**Mus musculus Mmp2 – 72 kDa type IV collagenase [P33434]**

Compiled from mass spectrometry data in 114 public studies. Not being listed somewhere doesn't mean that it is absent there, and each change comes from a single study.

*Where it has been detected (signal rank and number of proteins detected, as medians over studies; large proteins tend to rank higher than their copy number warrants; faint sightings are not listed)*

• amniotic fluid | no. 72 of 530 (1 study)
• ascites | no. 330 of 1500 (2 studies, 300 to 370)
• cerebrospinal fluid | no. 360 of 1100 (7 studies, 300 to 480)
• lymph node fibroblastic reticular cells | no. 590 of 2800 (1 study)
• blood serum | no. 330 of 840 (3 studies, 160 to 400)
• blood plasma | no. 400 of 840 (9 studies, middle half 260 to 430)
• 3T3-L1 adipocytes | no. 840 of 3000 (1 study)
• blood myeloid cells | no. 1300 of 6000 (1 study)
• fibroblasts | no. 1600 of 7900 (1 study)
• cochlea | no. 700 of 1500 (1 study)
• aortic arch | no. 900 of 1900 (2 studies, 880 to 930)
• fetal liver HSPCs | no. 1300 of 3800 (1 study)
• synovial fluid | no. 960 of 2000 (1 study)
• tendon | no. 1200 of 3000 (2 studies, 1200 to 1300)
• calvarial osteoblasts | no. 1600 of 4800 (1 study)
• embryonic fibroblasts | no. 2300 of 7200 (8 studies, middle half 1800 to 2900)
• tenocytes | no. 2300 of 6200 (1 study)
• NCU10K cells | no. 1800 of 3600 (1 study)
• sciatic nerve | no. 2400 of 6400 (5 studies, 1700 to 3900)
• skin fibroblasts | no. 2300 of 5400 (1 study)
• muscle-tendon junction | no. 1900 of 3400 (1 study)
• embryo head | no. 3000 of 7400 (1 study)
• cardiac outflow tract | no. 2800 of 6200 (1 study)
• diaphragm | no. 2800 of 6100 (1 study)
• skin | no. 1900 of 2700 (3 studies, 1500 to 5400)
• calvaria | no. 2500 of 4600 (1 study)
• subcutaneous adipose tissue | no. 3100 of 6200 (2 studies, 2100 to 4200)
• visceral adipose tissue | no. 3200 of 6400 (2 studies, 2100 to 4200)
• subcutaneous white adipose tissue | no. 3200 of 6100 (3 studies, 2800 to 3800)
• thoracic aorta | no. 3700 of 7900 (1 study)
• lung | no. 3500 of 6600 (7 studies, 3200 to 4700)
• paw skin | no. 3600 of 6900 (2 studies, 2900 to 4300)
• soleus muscle | no. 3000 of 4800 (1 study)
• NIH-3T3 cells | no. 3400 of 5500 (4 studies, 1500 to 4500)
• posterior presomitic mesoderm | no. 4200 of 7400 (1 study)
• skeletal muscle | no. 4400 of 7500 (2 studies)
• kidney | no. 4400 of 7500 (2 studies, 3500 to 5300)
• colon | no. 5000 of 8800 (3 studies, 2800 to 5600)
• anterior presomitic mesoderm | no. 4700 of 7500 (1 study)
• somites | no. 4700 of 7500 (1 study)
• kidney glomerulus | no. 5100 of 8800 (1 study)
• gonadal adipose tissue | no. 4400 of 6400 (1 study)
• ovary | no. 5000 of 7900 (1 study)
• mammary xenograft tumor (Homo sapiens with Mus musculus) | no. 5200 of 8300 (1 study)
• stomach | no. 5100 of 7700 (2 studies, 4800 to 5400)
• brown adipose tissue | no. 5300 of 7900 (1 study)

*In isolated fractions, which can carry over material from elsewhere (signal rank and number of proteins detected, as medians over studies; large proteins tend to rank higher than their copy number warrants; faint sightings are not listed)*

• 3T3-J2 fibroblasts, culture medium | no. 4 of 1100 (1 study)
• fibroblasts, culture medium | no. 42 of 1900 (2 studies, 15 to 70)
• pancreatic stellate cells, culture medium | no. 16 of 260 (1 study)
• brain endothelial cells, extracellular vesicles | no. 86 of 4900 (1 study)
• MC3T3-E1 osteoblasts, extracellular vesicles | no. 47 of 650 (1 study)
• dermal fibroblasts, culture medium | no. 43 of 510 (3 studies, 32 to 66)
• SCLC cells, extracellular vesicles | no. 210 of 2300 (1 study)
• C2C12 myotubes, culture medium | no. 160 of 1200 (1 study)
• astrocytes, culture medium | no. 270 of 3400 (1 study)
• Melan-a cells, culture medium | no. 170 of 850 (1 study)
• reprogrammed hepatocytes, culture medium | no. 240 of 1700 (1 study)
• Renca cells, extracellular vesicles | no. 180 of 840 (1 study)
• 9091 pancreatic cancer cells, culture medium | no. 320 of 2700 (1 study)
• blood serum, depleted of abundant proteins | no. 160 of 570 (1 study)
• blood plasma, extracellular vesicles | no. 370 of 1500 (1 study)
• MC38 cells, culture medium | no. 410 of 1800 (1 study)
• pancreatic cancer cells, culture medium | no. 570 of 2800 (1 study)
• gonadal white adipocytes, culture medium | no. 1600 of 6900 (1 study)

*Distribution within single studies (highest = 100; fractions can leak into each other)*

• subcutaneous white adipose tissue 100, skeletal muscle 47, stomach 45, heart 45, down to large intestine 33
• sciatic nerve 100, paw skin 96, dorsal root ganglion 35

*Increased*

• Lactobacillus reuteri lysate vs untreated, day 8 of differentiation — 3T3-L1 adipocytes differentiated in culture — 3× (n=4)
• trametinib plus nintedanib (3 days) vs untreated — secreted proteins in concentrated culture supernatant of mouse 9091 pancreatic cancer cells — 5.4× (n=3)
• trametinib plus nintedanib (7 days) vs untreated — secreted proteins in concentrated culture supernatant of mouse 9091 pancreatic cancer cells — 4.1× (n=3)
• high-fat diet vs normal chow diet — aorta arch of adult male Ldlr-/- mice — 10× (n=5)
• high-fat diet vs regular chow diet, 3 months — aorta of Ldlr-deficient mice — 4.4× (n=4)
• high-fat diet vs regular chow diet, 6 months — aorta of Ldlr-deficient mice — 13× (n=4)
• angiotensin II infusion vs no angiotensin II, in control mice — whole aorta of Srf-floxed mice treated with tamoxifen — 2.2× (n=6)
• Zbed6 knockout vs wild type — C2C12 mouse myoblast cells — 4.4×
• A30P alpha-synuclein transgenic vs wild type, at 18 months of age — cerebrospinal fluid of mice — 2× (n=6)
• neonatal vs normal-hearing adult — cochleae of male BALB/c mice vs cochleae of adult male BALB/c mice — 3× (n=3)
• DSS colitis day 10 vs healthy — decellularized extracellular matrix of colon from mice — 3.5× (n=5)
• CYLD-deficient vs wild-type, day 3 of reprogramming — mouse embryonic fibroblasts and early iPSC colonies during reprogramming with Yamanaka factors — 3× (n=3)
• CYLD-deficient vs wild-type, day 4 of reprogramming — mouse embryonic fibroblasts and early iPSC colonies during reprogramming with Yamanaka factors — 2.4× (n=3)
• 8 weeks high-fat diet vs 8 weeks regular chow — epididymal visceral white adipose tissue of mice — quantified only in HFD 8 wk (n=5)
• 4 weeks high-fat diet then 4 weeks chow vs 8 weeks regular chow — epididymal visceral white adipose tissue of mice — quantified only in HFD then chow (n=5)
• bleomycin-induced fibrosis at day 28 vs healthy day 0 — lung tissue of mice — 3.4× (n=4)
• bleomycin vs saline, in Vcan heterozygous mice — lung tissue of mice — quantified only in Vcan+/- bleomycin (n=3)
• bleomycin (21 days) vs PBS, in wild type — lung of adult C57BL/6J mice — 2.5× (n=3)
• cerulein-induced acute pancreatitis vs sham — pancreas of mice — 1.7× (n=6)
• imiquimod with vehicle gel vs vehicle gel only — back skin of adult mice — 1.5× (n=6)
• smooth muscle-specific LRP1 knockout vs wild type — superior mesenteric artery of 14-week-old mice — 3.9× (n=4)

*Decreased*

• low-quality vs standard-quality feeder layer, medium at 6 h — conditioned medium of lethally irradiated mouse 3T3-J2 fibroblast feeder cells — 1.9× (n=3)
• Mmp2 knockout vs wild type — conditioned medium of primary astrocytes cultured from newborn mice — 360× (n=7)
• Stab2 knockout vs wild type — blood plasma of mice — 2.7× (n=5)
• 5 days after Trypanosoma brucei brucei infection vs before infection, in control Black mice — blood plasma of C57BL/6 (Black) mice — 5.3× (n=4)
• 5 days after Trypanosoma brucei brucei infection vs before infection, in haptoglobin-knockout mice — blood plasma of haptoglobin-knockout mice — 5.9× (n=4)
• 12 days after Trypanosoma brucei brucei infection vs before infection, in control Black mice — blood plasma of C57BL/6 (Black) mice — 4× (n=3)
• 12 days after Trypanosoma brucei brucei infection vs before infection, in haptoglobin-knockout mice — blood plasma of haptoglobin-knockout mice — 2.7× (n=3)
• 1 µM angiotensin II vs control — small extracellular vesicles from mouse brain endothelial cells — 1.9× (n=3)
• 200 nM halofuginone (5 h) vs untreated, in eIF2α S/S cells — mouse embryonic fibroblasts with wild-type eIF2α (S/S) — 2.2× (n=2)
• medium from Atg7 knockout adipocytes vs medium from wild type adipocytes, both on high-fat diet — medium conditioned for 24 h by gonadal white adipose tissue adipocytes from high-fat-diet-fed mice — 4.2× (n=4)
• heterozygous Chchd10 mutant knock-in vs wild type — heart tissue of mice — 1.6× (n=4)
• wild-type Citrobacter rodentium infection vs uninfected — intestinal epithelial cells isolated from the colon of mice — 1.5× (n=2)
• Adh5 knockout vs wild type, both bleomycin-treated — lung of adult C57BL/6J mice — 1.3× (n=3)
• BB94 vs DMSO — conditioned medium of cultured pancreatic cancer cells derived from KPCP mouse tumors — 1.6× (n=3)
• 14-week-old vs 4-week-old females — paw skin (dermis and epidermis) of C57BL/6J mice — 1.9× (n=4)
• cold (5 °C) vs thermoneutral (30 °C), 3 weeks — subcutaneous white adipose tissue of male C57BL/6J mice — 1.6× (n=5)

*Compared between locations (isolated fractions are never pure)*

• tendon vs central muscle — soleus muscle of mice, dissected into parts — quantified only in tendon (n=4)